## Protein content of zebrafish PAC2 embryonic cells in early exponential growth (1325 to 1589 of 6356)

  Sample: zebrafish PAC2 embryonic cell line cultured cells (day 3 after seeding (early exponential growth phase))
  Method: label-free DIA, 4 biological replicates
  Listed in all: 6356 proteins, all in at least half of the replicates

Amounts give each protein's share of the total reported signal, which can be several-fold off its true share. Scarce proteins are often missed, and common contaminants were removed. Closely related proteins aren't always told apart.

gene	accession	description	share (%)
rps15	Q6Q421	40S ribosomal protein S15	0.012
bub1ba	A0A8M2B836	Mitotic checkpoint serine/threonine-protein kinase BUB1 beta isoform X2	0.012
uqcrq	F1QEJ5	Cytochrome b-c1 complex subunit 8	0.012
igf2bp3	Q9PW80	Insulin-like growth factor 2 mRNA-binding protein 3	0.012
scamp4	Q4V8U2	Secretory carrier-associated membrane protein	0.012
vrk1	Q7ZUS1	Serine/threonine-protein kinase VRK1	0.012
ugdh	A8WGP7	UDP-glucose 6-dehydrogenase	0.012
ntpcr	Q6DBV6	Cancer-related nucleoside-triphosphatase	0.012
pqbp1	Q6DH51	Polyglutamine-binding protein 1	0.012
galm	A0A8M9Q9M9	Galactose mutarotase	0.012
matr3l1.1	A0A8M3ARX7	Matrin 3-like 1.1 isoform X1	0.012
prkra	F1Q8C8	Interferon-inducible double-stranded RNA-dependent protein kinase activator A homolog	0.012
sarnp	Q504C3	SAP domain-containing ribonucleoprotein	0.012
snrnp40	Q7ZTY9	U5 small nuclear ribonucleoprotein 40 kDa protein	0.012
osbpl1a	A0A8M9Q392	Oxysterol-binding protein	0.012
sgpl1	A4QNU7	sphinganine-1-phosphate aldolase	0.012
rfc2	A0A8M1N4C3	Replication factor C subunit 2	0.012
pygma	Q503C7	Alpha-1,4 glucan phosphorylase	0.012
ptpn1	A0A8M1P706	Tyrosine-protein phosphatase non-receptor type	0.012
hhla2a.1	A0A8M2BJW7	Uncharacterized protein isoform X1	0.012
mcm3	Q5RIC5	DNA replication licensing factor MCM3	0.012
ubash3ba	A2BFG9	Ubiquitin-associated and SH3 domain-containing protein B	0.012
glg1b	Q0P419	Golgi apparatus protein 1	0.012
gpc4	B3DJ94	Glypican-4 precursor	0.011
armc10	A0A0R4IWE3	Armadillo repeat-containing 10	0.011
vapb	Q6P2B0	VAMP (vesicle-associated membrane protein)-associated protein B and C	0.011
actl6a	A0A8M2BD91	Actin-like protein 6A	0.011
slc35d1a	Q6DRD7	UDP-glucuronic acid/UDP-N-acetylgalactosamine dual transporter	0.011
rbms3	Q08C34	RNA binding motif, single stranded interacting protein	0.011
pfas	Q5TZ72	Phosphoribosylformylglycinamidine synthase	0.011
ctsba	Q6PH75	Cathepsin B	0.011
ctsla	A0A8M2BCJ2	Cathepsin La isoform X1	0.011
acad8	Q7ZYY0	Isobutyryl-CoA dehydrogenase, mitochondrial	0.011
agps	Q7ZVJ9	Alkylglycerone-phosphate synthase	0.011
zgc:154046	A0JMN2	Carnitine O-acetyltransferase	0.011
ubap2l	A0A8M2B5X1	Ubiquitin-associated protein 2-like isoform X1	0.011
llgl2	Q7SZE3	LLGL scribble cell polarity complex component 2	0.011
lygl1	A0A8M2BKV1	Lysozyme g	0.011
ddb1	Q6PGT6	DNA damage-binding protein 1	0.011
A0A8M9QDF7	A0A8M9QDF7		0.011
atp5if1b	Q1LYB6	ATPase inhibitor B, mitochondrial	0.011
nudt9	F1QL34	ADP-ribose pyrophosphatase, mitochondrial	0.011
leo1	Q6NYV9	RNA polymerase-associated protein LEO1	0.011
nfs1	Q1LYQ9	Cysteine desulfurase	0.011
snx3	Q3B7E7	Sorting nexin-3	0.011
lims1	Q501W5	LIM domain-containing protein	0.011
psmb7	A0A8M9PQK9	Proteasome subunit beta	0.011
eif2b1	A0A0R4ILD9	Translation initiation factor eIF2B subunit alpha	0.011
uqcrfs1	A7MCR1	Cytochrome b-c1 complex subunit Rieske, mitochondrial	0.011
Hnrpc	A0A8M9PNP7	Heterogeneous nuclear ribonucleoproteins C1/C2 isoform X2	0.011
mccc2	Q6NWI5	Methylcrotonoyl-CoA carboxylase beta chain, mitochondrial	0.011
nrd1b	A0A0R4IFD3	Nardilysin b (N-arginine dibasic convertase)	0.011
tprb	A0A8M3ATA7	Nucleoprotein TPR	0.011
dhdh.1	Q7T379	Trans-1,2-dihydrobenzene-1,2-diol dehydrogenase	0.011
dkc1	F1Q749	H/ACA ribonucleoprotein complex subunit DKC1	0.011
s100v2	A3KNW4	S100 calcium binding protein V2	0.011
idh3b	Q6IQR5	Isocitrate dehydrogenase [NAD] subunit, mitochondrial	0.011
cd81a	Q6PFU1	Tetraspanin	0.011
ier3ip1	Q4VBI2	Immediate early response 3-interacting protein 1	0.011
blvrb	Q6DGA0	Zgc:91854	0.011
mcts1	Q7ZV34	Malignant T-cell-amplified sequence 1	0.011
ptcd3	Q32LU7	Small ribosomal subunit protein mS39	0.011
trappc3	Q6DC31	Trafficking protein particle complex subunit	0.011
tp53bp1	A0A8M6YZZ7	TP53-binding protein 1	0.011
septin5a	Q6PBW0	Septin	0.011
idi1	F1QVG2	isopentenyl-diphosphate Delta-isomerase	0.011
s100a10b	Q7ZVA4	Protein S100	0.011
prpsap2	Q803V2	Phosphoribosyl pyrophosphate synthase-associated protein 2	0.011
mrps5	Q08C39	Small ribosomal subunit protein uS5m	0.011
A0A8M3B230	A0A8M3B230		0.011
cav1	Q6YLH8	Caveolin	0.011
cyth1a	A0A8M6Z459	Cytohesin-1a isoform X1	0.011
lrpap1	Q7ZW96	Low density lipoprotein receptor-related protein associated protein 1	0.011
chdh	E7EY13	Choline dehydrogenase	0.011
sdf2l1	A2BIR7	Stromal cell-derived factor 2-like 1	0.011
lyar	A0A8M1PD89	Cell growth-regulating nucleolar protein	0.011
rtn4a	Q4G5W2	Reticulon	0.011
hsp70l	A8WFS0	Heat shock cognate 71 kDa protein	0.011
ppp5c	F6NMN3	Serine/threonine-protein phosphatase	0.011
rab7b	Q6GQM5	RAB7b, member RAS oncogene family	0.011
kntc1	A0A8M3ASW0	Kinetochore-associated protein 1 isoform X2	0.011
cdh1	Q90Z37	Cadherin-1	0.011
si:dkey-261m9.12	E7F5A4	Histone H1	0.011
ndufv1	Q6AZA2	NADH dehydrogenase [ubiquinone] flavoprotein 1, mitochondrial	0.011
uap1	A0A0R4INK2	UDP-N-acetylhexosamine pyrophosphorylase	0.011
gca	Q63ZW0	Uncharacterized protein LOC449543	0.011
pitrm1	Q7ZVZ6	Presequence protease, mitochondrial	0.011
plxna1b	A8IYK2	Plexin-A1	0.011
lect2.2	E7F1W2	Leukocyte cell-derived chemotaxin-2	0.011
wasf2	A0A8M1P4I3	Wiskott-Aldrich syndrome protein family member	0.011
itgb1b	Q3YAA0	Integrin beta	0.011
marcksl1a	Q6PD99	MARCKS-related protein 1-A	0.011
pus1	F1QWW1	Pseudouridylate synthase 1 homolog	0.011
abcf2a	F1QZ64	ATP-binding cassette sub-family F member 2	0.011
scamp1	Q6P0B3	Secretory carrier-associated membrane protein	0.011
abhd16a	A9JR90	Bat5l protein	0.011
scly	A8WFT4	Selenocysteine lyase	0.011
ppp1cbl	Q7T313	Serine/threonine-protein phosphatase	0.011
nup98	A0A0R4IAQ8	Nuclear pore complex protein Nup98-Nup96	0.011
cth	F1QPF7	Cystathionine gamma-lyase	0.011
wipi2	F1QLJ9	WD repeat domain phosphoinositide-interacting protein 2 isoform X1	0.011
ap3m2	Q6IQP9	AP-3 complex subunit mu-2	0.011
rhoaa/rhoac	Q6NUX8	Rho-related GTP-binding protein RhoA-A	0.011
akap11	A0A8M6Z8J5	A-kinase anchor protein 11 isoform X1	0.011
ak1	Q68EH2	Adenylate kinase isoenzyme 1	0.011
mtor	Q06RG6	Serine/threonine-protein kinase TOR	0.011
ufm1	Q803Y4	Ubiquitin-fold modifier 1	0.011
kdm3b	A0A8M2BKX2	Lysine-specific demethylase	0.011
LOC561325	A0A0G2KNS1	Thiosulfate sulfurtransferase/rhodanese-like domain-containing protein 1	0.011
apex1	A0MTA1	DNA repair nuclease APEX1	0.011
snrpa	Q6P2T1	U1 small nuclear ribonucleoprotein A	0.011
dhrs4	F1Q8N0	Dehydrogenase/reductase (SDR family) member 4	0.011
calub	Q7SXV9	Calumenin-B	0.011
rpl7l1	Q6PFJ0	Ribosomal protein L7-like 1	0.011
pepd	Q7SXT5	Xaa-Pro dipeptidase	0.011
ehd1a	Q6NY81	EH domain-containing protein 1	0.011
pdk3a	A0A2R8QMA3	Protein-serine/threonine kinase	0.011
pora	Q499B1	NADPH--cytochrome P450 reductase	0.011
abcb7	E7F6F7	Iron-sulfur clusters transporter ABCB7, mitochondrial	0.011
sumo1	Q7SZR5	Small ubiquitin-related modifier 1	0.011
mrps31	A2BEP0	Small ribosomal subunit protein mS31	0.011
smc3	Q803N2	Structural maintenance of chromosomes protein	0.011
ENSBTAP00000038799	ENSBTAP00000038799		0.011
prkcsh	A0A8M2BBI5	Glucosidase 2 subunit beta	0.011
nudc	Q7ZVD2	Nuclear migration protein nudC	0.011
srfbp1	Q6DI30	Serum response factor-binding protein 1	0.01
tfg	Q6P0G5	Protein TFG	0.01
hnrnpa0a	F1QS28	Heterogeneous nuclear ribonucleoprotein A0a	0.01
prpf6	A0A2R8PWG5	Pre-mRNA-processing factor 6	0.01
prkaa1	A5WUM0	5'-AMP-activated protein kinase catalytic subunit alpha-1	0.01
prune	E7F6P6	Exopolyphosphatase PRUNE1	0.01
sec23ip	Q08BR7	SEC23-interacting protein	0.01
upf1	F1RCY6	Regulator of nonsense transcripts 1	0.01
puraa	Q6JIZ2	Pur-alpha	0.01
rab1ab	Q7ZSZ0	RAB1A, member RAS oncogene family	0.01
fads2	Q9DEX7	Acyl-CoA 6-desaturase	0.01
cyp20a1	F1QHW0	Cytochrome P450 20A1	0.01
mvd	Q5U403	Diphosphomevalonate decarboxylase	0.01
tsr1	A0A0R4IKX4	Pre-rRNA-processing protein TSR1 homolog	0.01
hmbsb	A0A8M2B3W7	Porphobilinogen deaminase	0.01
usp4	E7EZD6	Ubiquitin carboxyl-terminal hydrolase 4	0.01
timm50	Q6NWD4	Mitochondrial import inner membrane translocase subunit TIM50	0.01
sdr16c5a	A8E7S3	Short chain dehydrogenase/reductase family 16C, member 5a	0.01
agfg1a	A0A8M3ASW7	Arf-GAP domain and FG repeat-containing protein 1a isoform X4	0.01
A0A8M1RLW3	A0A8M1RLW3		0.01
naxe	Q6DHK1	NAD(P)H-hydrate epimerase	0.01
dctn1a	A0A8M9Q1C7	Dynactin subunit 1	0.01
pdcd11	A0A8M1NCQ8	Protein RRP5 homolog	0.01
acp6	A8WG92	Acid phosphatase 6, lysophosphatidic	0.01
acp1	A0A8M1P258	Low molecular weight phosphotyrosine protein phosphatase	0.01
ddx23	Q6P9Z2	Probable ATP-dependent RNA helicase DDX23	0.01
hmga2	Q6P038	High mobility group AT-hook 2	0.01
gspt1l	Q7T358	G1 to S phase transition 1	0.01
ociad2	Q5RHX2	OCIA domain-containing 2	0.01
A0A8N7T7D6	A0A8N7T7D6		0.01
xpo1a	E7F0E8	Exportin-1	0.01
plaa	Q7SXM2	Phospholipase A-2-activating protein	0.01
tarbp1	A0A8M1QV42	tRNA (guanosine(18)-2'-O)-methyltransferase TARBP1	0.01
mms19	A0A8M2B1Z5	MMS19 nucleotide excision repair protein	0.01
cemip2	A3KPQ7	Cell surface hyaluronidase	0.01
srp68	A7YYE9	Signal recognition particle subunit SRP68	0.01
hspa12a	F1Q8K1	Heat shock 70 kDa protein 12A	0.01
hspb8	Q6PFS1	Heat shock protein beta-8	0.01
lrsam1	A0A8M1NF66	E3 ubiquitin-protein ligase LRSAM1	0.01
mtch2	A0A8M9Q165	Mitochondrial carrier homolog 2 isoform X1	0.01
A0A8M1RIM1	A0A8M1RIM1		0.01
gulp1	Q32PV0	PTB domain-containing engulfment adapter protein 1	0.01
dhx8	A0A8M9Q925	ATP-dependent RNA helicase DHX8	0.01
ndufs3	Q566S4	NADH dehydrogenase [ubiquinone] iron-sulfur protein 3, mitochondrial	0.01
aip	Q90ZC5	peptidylprolyl isomerase	0.01
sf3a3	Q6DRK2	Splicesome-associated factor 61	0.01
sqlea	A8E4T1	Squalene monooxygenase	0.01
igfbp5b	B0S525	Insulin-like growth factor-binding protein 5	0.01
wwox	Q803A8	WW domain-containing oxidoreductase	0.01
slc1a3a	Q6P4V2	Amino acid transporter	0.01
palm2akap2	A0A0R4ISM7	Palm2 and akap2 fusion	0.01
zpr1	Q7ZTY3	Zinc finger protein ZPR1	0.01
ppm1ba	Q68FN4	Protein phosphatase 1B	0.01
LOC797799	A7MC76	Serine protease HTRA2, mitochondrial	0.01
ndufa10	Q6PBM0	NADH dehydrogenase [ubiquinone] 1 alpha subcomplex subunit 10, mitochondrial	0.01
ube3a	Q5U398	Ubiquitin-protein ligase E3A	0.01
vars1	F1Q740	Valine--tRNA ligase	0.01
tmx2b	Q6IQC7	Thioredoxin-related transmembrane protein 2-B	0.01
msh2	Q803R6	DNA mismatch repair protein	0.01
slc25a1b	F1R4U0	Tricarboxylate transport protein B, mitochondrial	0.01
myef2	Q592E5	Myelin expression factor 2	0.01
ptbp1a	Q503D3	Polypyrimidine tract-binding protein 1	0.01
pds5a	A1L1F4	Sister chromatid cohesion protein PDS5 homolog A	0.01
pole3	Q6PBL4	DNA polymerase epsilon subunit 3	0.0099
ufd1l	Q6DRD5	Ubiquitin recognition factor in ER-associated degradation protein 1	0.0099
golt1bb	Q4V8Q4	Golgi transport 1Bb	0.0099
glg1a	A0A8M1PU45	Golgi apparatus protein 1	0.0099
drg2	Q6TH20	Developmentally-regulated GTP-binding protein 2	0.0099
ube2d1b	Q6PC58	E2 ubiquitin-conjugating enzyme	0.0099
prpf40a	Q7ZUE4	Pre-mRNA-processing factor 40 homolog A	0.0099
mov10b.1	Q1LXK4	Putative helicase mov-10-B.1	0.0099
A0A8M9P606	A0A8M9P606		0.0099
lrrc59	Q6NWG1	Leucine-rich repeat-containing protein 59	0.0099
naa50	Q6DBY2	N-alpha-acetyltransferase 50	0.0098
ppp6c	Q7ZUS7	Serine/threonine-protein phosphatase	0.0098
vps45	A8E7N5	Vacuolar protein sorting-associated protein 45	0.0098
gtpbp4	Q7ZVR0	Nucleolar GTP-binding protein 1	0.0098
erlin1	Q58EG2	Erlin-1	0.0098
eif3i	Q7ZV55	Eukaryotic translation initiation factor 3 subunit I	0.0098
gar1	Q7ZVE0	H/ACA ribonucleoprotein complex subunit 1	0.0098
serpinh1b	F1QQ04	Serpin H1	0.0098
irf2bp1	Q1LV17	Interferon regulatory factor 2-binding protein 1	0.0098
LOC564748	A0A2R8RVM5	Leucine-rich repeat neuronal protein 4 isoform X1	0.0098
eif4eb	Q5RKQ5	Eukaryotic translation initiation factor 4eb	0.0098
usp5	Q4V973	Ubiquitin carboxyl-terminal hydrolase	0.0098
fhl3a	E7EZP9	Four and a half LIM domains protein 3	0.0097
gmppab	Q7SXP8	Mannose-1-phosphate guanylyltransferase regulatory subunit alpha-B	0.0097
zfpl1	P62447	Zinc finger protein-like 1	0.0097
necap2	F1RAQ5	Adaptin ear-binding coat-associated protein 2	0.0097
ufl1	Q6PGY6	E3 UFM1-protein ligase 1	0.0097
pole	B0V351	DNA polymerase epsilon catalytic subunit	0.0097
lrrc1	Q5BL36	Leucine-rich repeat-containing protein 1	0.0097
retsat	Q5BLE8	All-trans-retinol 13,14-reductase	0.0097
rel	Q6DGE6	Proto-oncogene c-Rel	0.0097
vps4b	A0A0R4IPK7	vesicle-fusing ATPase	0.0097
si:dkey-121a11.3	A0A8M3AN32	Si:dkey-121a11.3	0.0097
atp6v1d	Q7ZVX8	V-type proton ATPase subunit D	0.0097
rtraf	Q7ZUH1	RNA transcription, translation and transport factor protein	0.0097
mrps30	A3KP99	39S ribosomal protein S30, mitochondrial	0.0097
cdc5l	E9QIC1	Cell division cycle 5-like protein	0.0097
supt6h	Q8UVK2	Transcription elongation factor SPT6	0.0097
bcap31	Q7ZUJ4	Endoplasmic reticulum transmembrane protein	0.0096
polr2a	A0A0R4IMS9	DNA-directed RNA polymerase subunit	0.0096
etfb	Q7ZV76	Electron transfer flavoprotein subunit beta	0.0096
setd3	Q7SXS7	Actin-histidine N-methyltransferase	0.0096
ENSBTAP00000018574	ENSBTAP00000018574		0.0096
trio	Q1LUA6	Triple functional domain protein	0.0096
tmem214	F1QEL0	Transmembrane protein 214	0.0096
nucb1	Q0P4B3	Nucleobindin-1	0.0096
polr1c	Q6PHE7	DNA-directed RNA polymerases I and III subunit RPAC1	0.0096
lsm12a	Q6PBA2	Protein LSM12 homolog A	0.0096
atp6ap1b	A2AR67	ATPase H+-transporting accessory protein 1b	0.0096
utp4	Q6P125	Cirrhosis, autosomal recessive 1A (Cirhin)	0.0096
nasp	F1QNE0	Nuclear autoantigenic sperm protein	0.0096
add1	A0A8M2B847	Alpha-adducin	0.0096
psma6b	Q6DGY8	Proteasome subunit alpha type	0.0095
clns1a	Q7ZTV8	Methylosome subunit pICln	0.0095
rbfox2	A0A8M9PM01	RNA binding protein fox-1 homolog	0.0095
emc7	Q5TYV0	Endoplasmic reticulum membrane protein complex subunit 7	0.0095
napbb	F1Q9P4	N-ethylmaleimide-sensitive factor attachment protein, beta b	0.0095
zyx	F1QC03	Zyxin	0.0095
stat3	Q6NV46	Signal transducer and activator of transcription	0.0095
metap2b	Q7SXK1	Methionine aminopeptidase 2	0.0095
pmpcb	Q5EB15	Mitochondrial-processing peptidase subunit beta	0.0095
strn3	A9JRZ4	Striatin-3	0.0094
ik	Q860B9	IK cytokine	0.0094
smtnl	Q76C07	Actin-binding vascular maintenance protein	0.0094
dpp9	A0A2R8QP51	Dipeptidyl peptidase 9	0.0094
cdipt	Q6NYP5	CDP-diacylglycerol--inositol 3-phosphatidyltransferase	0.0094
unc50	Q7ZUU1	Protein unc-50 homolog	0.0093
mrpl4	Q503X2	Large ribosomal subunit protein uL4m	0.0093
pank4	A0A8M2B1X9	4'-phosphopantetheine phosphatase	0.0093
tm9sf3	Q7ZV33	Transmembrane 9 superfamily member	0.0093
fcho2	Q502I9	F-BAR domain only protein 2	0.0093
unc45a	Q567I0	Protein unc-45 homolog A	0.0093
ggps1	A0A8M6Z9I5	Geranylgeranyl pyrophosphate synthase	0.0093
hmgb3b	Q567G0	High mobility group protein B3b	0.0093
sufu	A9JRW8	Suppressor of fused homolog	0.0093
dbt	Q5BKV3	Dihydrolipoamide acetyltransferase component of pyruvate dehydrogenase complex	0.0093
nhp2	Q6PBV6	H/ACA ribonucleoprotein complex subunit 2-like protein	0.0093